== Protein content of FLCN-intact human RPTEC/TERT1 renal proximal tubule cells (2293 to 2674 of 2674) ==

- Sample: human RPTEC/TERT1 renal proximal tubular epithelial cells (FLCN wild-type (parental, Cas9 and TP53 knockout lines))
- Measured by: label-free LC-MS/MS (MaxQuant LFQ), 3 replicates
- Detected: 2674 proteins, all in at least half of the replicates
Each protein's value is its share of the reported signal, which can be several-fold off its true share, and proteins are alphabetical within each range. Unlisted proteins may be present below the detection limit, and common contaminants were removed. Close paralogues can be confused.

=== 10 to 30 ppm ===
gene	protein_id
AKT1/AKT3	P31749
AP1S1/AP1S2	P61966
ATP2B4	P23634
BABAM1	Q9NWV8
CBS	P35520
CD2BP2	O95400
CDC42EP4	Q9H3Q1
CDK11A/CDK11B	Q9UQ88
CEP170/CEP170P1	Q5SW79
CLPP	Q16740
COASY	Q13057
COBLL1	Q53SF7
COPS8	Q99627
CSTF1	Q05048
DDRGK1	Q96HY6
DIAPH3	Q9NSV4
DIS3L2	Q8IYB7
EGFR/ERBB2	P00533
EGLN1/EGLN3	Q9GZT9
ELP2	Q6IA86
EXOSC3	Q9NQT5
FAM114A2	Q9NRY5
FBLN1	P23142
FECH	P22830
FKBP8	Q14318
FTO	Q9C0B1
GATAD2B	Q8WXI9
GLYR1	Q49A26
GNAI1	P63096
GNG11/GNGT2/GNGT1	P61952
GNL2	Q13823
GOLIM4	O00461
GTF2B	Q00403
GTPBP4	Q9BZE4
HACD3	Q9P035
HCCS	P53701
ICAM1	P05362
IGBP1	P78318
ILKAP	Q9H0C8
INA	Q16352
ISY1	Q9ULR0
ITGB5	P18084
KDM3B	Q7LBC6
LACTB	P83111
LAMA3	Q16787
LDLR	P01130
LYPLAL1	Q5VWZ2
MED20	Q9H944
MRPL17	Q9NRX2
MRPL3	P09001
MRPL46	Q9H2W6
MRPS27	Q92552
MTMR6	Q9Y217
NCK1	P16333
NDRG3	Q9UGV2
NDUFA2	O43678
NSD2	O96028
OGFR	Q9NZT2
PAXX	Q9BUH6
PM20D2	Q8IYS1
PMM2	O15305
PRC1	O43663
PUM1/PUM2	Q14671
RAB5A	P20339
RAD21/RAD21L1	O60216
RFC3	P40938
RIPK1	Q13546
SDC4	P31431
SHC1/SHC2	P29353
SNTB2	Q13425
SPTLC2	O15270
SRA1	Q9HD15
STAMBP	O95630
STT3B	Q8TCJ2
TBC1D5	Q92609
TBCE	Q15813
TOP2B	Q02880
TOR1AIP2	Q8NFQ8
TP53BP2/PPP1R13B	Q13625
TRIM32	Q13049
TRNT1	Q96Q11
TSNAX	Q99598
TTC4	O95801
UBE3A	Q05086
UTP14A/UTP14C	Q9BVJ6
ZRANB2	O95218

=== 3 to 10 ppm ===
gene	accession
AARS2	Q5JTZ9
ABCC4	O15439
ABRAXAS2	Q15018
ACOX1	Q15067
ADAMTS1/ADAMTS15	Q9UHI8
ADGRE5	P48960
ADPGK	Q9BRR6
AGO2	Q9UKV8
AK5	Q9Y6K8
ALDH4A1	P30038
ANAPC7	Q9UJX3
AP1G2	O75843
ARFGEF1	Q9Y6D6
ARHGAP12	Q8IWW6
ARHGAP35	Q9NRY4
ARHGEF5	Q12774
ARID1A	O14497
ARIH1	Q9Y4X5
ASH2L	Q9UBL3
ATE1	O95260
ATP6V0A1	Q93050
BABAM2	Q9NXR7
BCKDHA	P12694
BID	P55957
BOD1L1	Q8NFC6
BUB1B	O60566
C3	P01024
CASP4/CASP5	P49662
CASP6	P55212
CASP7	P55210
CASP8	Q14790
CBL/CBLB	P22681
CCDC88A	Q3V6T2
CDC73	Q6P1J9
CDK17/CDK18/CDK16/…	Q00537
CDK5RAP3	Q96JB5
CDS2	O95674
CGGBP1	Q9UFW8
CHAMP1	Q96JM3
CHCHD4	Q8N4Q1
CLASP2	O75122
CLEC3B	P05452
CLPB	Q9H078
CMC1	Q7Z7K0
CNPY3	Q9BT09
COMMD1	Q8N668
COMMD4	Q9H0A8
COX7A2L	O14548
CPSF1	Q10570
CSTF2T	Q9H0L4
CTPS2	Q9NRF8
DCAF13	Q9NV06
DCTN5	Q9BTE1
DCTN6	O00399
DDX3Y	O15523
DDX52	Q9Y2R4
DIP2B/DIP2C	Q9P265
DNAJC5	Q9H3Z4
EEFSEC	P57772
EIF2B1	Q14232
EIF2B5	Q13144
EIF2D	P41214
EIPR1	Q53HC9
ELAC2	Q9BQ52
ELOVL1	Q9BW60
ELOVL5	Q9NYP7
ELP4	Q96EB1
EMC8	O43402
ERGIC3	Q9Y282
EXOC2	Q96KP1
EXOC7	Q9UPT5
EXOSC5	Q9NQT4
EZH2/EZH1	Q15910
F11R	Q9Y624
FDXR	P22570
FOSL1	P15407
FRMD6	Q96NE9
FRYL	O94915
FSTL1	Q12841
FTSJ1	Q9UET6
FYCO1	Q9BQS8
GAK	O14976
GAPVD1	Q14C86
GCHFR	P30047
GEMIN4	P57678
GINS3	Q9BRX5
GJA1	P17302
GLTP	Q9NZD2
GNL1	P36915
GNPDA2	Q8TDQ7
GOLM1	Q8NBJ4
GRIPAP1	Q4V328
GTF2E2	P29084
GUK1	Q16774
HABP4	Q5JVS0
HARS2	P49590
HDHD2	Q9H0R4
HIP1R/HIP1	O75146
HNF1B	P35680
HOOK1	Q9UJC3
IFI35	P80217
IPO11	Q9UI26
IRF2BP2	Q7Z5L9
ISOC2	Q96AB3
ISYNA1	Q9NPH2
ITCH/WWP1/WWP2	Q96J02
JAK1	P23458
KIF15	Q9NS87
KIF20A	O95235
KIF2A/KIF2B	O00139
KIF4A/KIF4B	O95239
KPNA1	P52294
KRI1	Q8N9T8
LARP7	Q4G0J3
LAS1L	Q9Y4W2
LEO1	Q8WVC0
LIG3	P49916
LLPH	Q9BRT6
LMF2	Q9BU23
LRCH1	Q9Y2L9
LTV1	Q96GA3
MAP3K20	Q9NYL2
MARK2	Q7KZI7
MAVS	Q7Z434
MB21D2	Q8IYB1
MDC1	Q14676
METTL1	Q9UBP6
Mgu	P10746
MICAL2	O94851
MICAL3	Q7RTP6
MICU2	Q8IYU8
MIPEP	Q99797
MLKL	Q8NB16
MLST8	Q9BVC4
MMAB	Q96EY8
MON2	Q7Z3U7
MPG	P29372
MPHOSPH10	O00566
MRPL16	Q9NX20
MRPL28	Q13084
MRPL40	Q9NQ50
MRPL47	Q9HD33
MRPL58	Q14197
MSI2	Q96DH6
MTOR	P42345
MTX1	Q13505
MXRA7	P84157
MYO18A	Q92614
NAA25	Q14CX7
NBN	O60934
NCLN	Q969V3
NCSTN	Q92542
NEDD1	Q8NHV4
NEDD4	P46934
NELFCD	Q8IXH7
NF1	P21359
NHSL3	Q9P206
NOL10	Q9BSC4
NOL11	Q9H8H0
NOP14	P78316
NRK	Q7Z2Y5
NRP1	O14786
NSDHL	Q15738
NUBP2	Q9Y5Y2
NUCB2	P80303
NUCKS1	Q9H1E3
OAS3	Q9Y6K5
OGFOD1	Q8N543
OSBPL9	Q96SU4
OTUD4	Q01804
OTUD6B	Q8N6M0
P3H3	Q8IVL6
PACS1	Q6VY07
PAK4	O96013
PANK4	Q9NVE7
PCCA	P05165
PCLAF	Q15004
PCM1	Q15154
PCYT2	Q99447
PDP1	Q9P0J1
PDPR	Q8NCN5
PEG10	Q86TG7
PIP4K2C	Q8TBX8
PLEKHA1	Q9HB21
PLEKHA2	Q9HB19
PLEKHA5	Q9HAU0
PMVK	Q15126
PNKP	Q96T60
POLA2	Q14181
POLR1F	Q3B726
PPIG	Q13427
PPM1B	O75688
PPP2R5C	Q13362
PPP2R5E/PPP2R5B	Q16537
PRCC	Q92733
PRKCD	Q05655
PRPF3	O43395
PSMG3	Q9BT73
PTGES2	Q9H7Z7
PTP4A2	Q12974
PUM3	Q15397
PXDN	Q92626
QRICH1	Q2TAL8
RAB23	Q9ULC3
RAB3GAP2	Q9H2M9
RAB8A	P61006
RACGAP1	Q9H0H5
RBM22	Q9NW64
RBM7	Q9Y580
RBMS2	Q15434
RFTN1	Q14699
RNASEH2C	Q8TDP1
RNF114	Q9Y508
RPL7L1	Q6DKI1
RRP15	Q9Y3B9
RUNX2/RUNX3	Q13950
SCAF1	Q9H7N4
SCAF11	Q99590
SCRIB	Q14160
SCYL2	Q6P3W7
SETD3	Q86TU7
SH2D4A	Q9H788
SLAIN2	Q9P270
SLC12A4/SLC12A6	Q9UP95
SLC25A10	Q9UBX3
SMAP1	Q8IYB5
SMARCD1	Q96GM5
SNRNP27	Q8WVK2
SORT1	Q99523
SPATS2	Q86XZ4
SRFBP1	Q8NEF9
SRGAP1	Q7Z6B7
STIM1	Q13586
STK10	O94804
STX8	Q9UNK0
SYMPK	Q92797
SYNPO	Q8N3V7
TACSTD2	P09758
TBCC	Q15814
TBK1	Q9UHD2
TCEAL4/TCEAL2	Q96EI5
TERT	O14746
TFPI2	P48307
THOC2	Q8NI27
THOC6	Q86W42
THUMPD3	Q9BV44
TKFC	Q3LXA3
TOM1L2	Q6ZVM7
TOMM5	Q8N4H5
TPMT	P51580
TRAFD1	O14545
TRIP11	Q15643
TRIP12	Q14669
TRMT1L	Q7Z2T5
TRMT61A	Q96FX7
TUBGCP2	Q9BSJ2
UBAP1	Q9NZ09
UBE3C	Q15386
UBQLN4	Q9NRR5
UBXN7	O94888
UTP6	Q9NYH9
VAC14	Q08AM6
VCPIP1	Q96JH7
VPS33A	Q96AX1
VPS33B	Q9H267
VPS37A	Q8NEZ2
WAPL	Q7Z5K2
WDR3	Q9UNX4
WDR4	P57081
WDR91	A4D1P6
WRNIP1	Q96S55
WWTR1	Q9GZV5
XPO4	Q9C0E2
YJU2	Q9BW85
YTHDC1	Q96MU7
ZC3H4	Q9UPT8
ZFP91	Q96JP5

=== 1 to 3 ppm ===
gene	protein_id
BORCS6	Q96GS4
CACTIN	Q8WUQ7
CIZ1	Q9ULV3
DCUN1D5/DCUN1D4	Q9BTE7
EIF2AK4	Q9P2K8
FNBP4	Q8N3X1
GAN	Q9H2C0
HS2ST1	Q7LGA3
INTS3	Q68E01
MIA2	Q96PC5
MTMR10	Q9NXD2
OCRL	Q01968
PPIP5K2/PPIP5K1	O43314
PPP1R10	Q96QC0
PPP1R12C	Q9BZL4
RBM19	Q9Y4C8
RNF14	Q9UBS8
TTYH3	Q9C0H2
ZDHHC5/ZDHHC8	Q9C0B5